# CA6 (Carbonic anhydrase) in Macaca mulatta [F7GGG0]

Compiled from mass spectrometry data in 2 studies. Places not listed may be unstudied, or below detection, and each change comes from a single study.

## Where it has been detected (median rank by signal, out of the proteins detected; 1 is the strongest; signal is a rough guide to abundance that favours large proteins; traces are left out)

- seminal plasma [#200 of 1600 (1 study)]

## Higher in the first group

- gestation day 110 vs day 85, in albumin-depleted amniotic fluid from pregnant rhesus macaques: 2.7× (n=7)
- gestation day 135 vs day 85, in albumin-depleted amniotic fluid from pregnant rhesus macaques: 5.4× (n=7)
- gestation day 135 vs day 110, in albumin-depleted amniotic fluid from pregnant rhesus macaques: 2.6× (n=7)